== RHTO_05106 (Solute carrier family 25 (Mitochondrial carrier)), Rhodotorula toruloides [M7X3L7] ==

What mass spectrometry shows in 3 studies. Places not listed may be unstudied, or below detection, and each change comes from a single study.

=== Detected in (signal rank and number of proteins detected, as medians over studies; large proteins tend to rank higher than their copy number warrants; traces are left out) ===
- cultured cells [#6 of 2800 (3 studies, 1 to 10)]

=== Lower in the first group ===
- Rhodotorula toruloides cells grown on xylose in batch bioreactors | 120 h stationary phase vs 48 h exponential phase | 1.9x (n=3)
- Rhodotorula toruloides cells grown on xylose in batch bioreactors | 168 h late stationary phase vs 48 h exponential phase | 2.1x (n=3)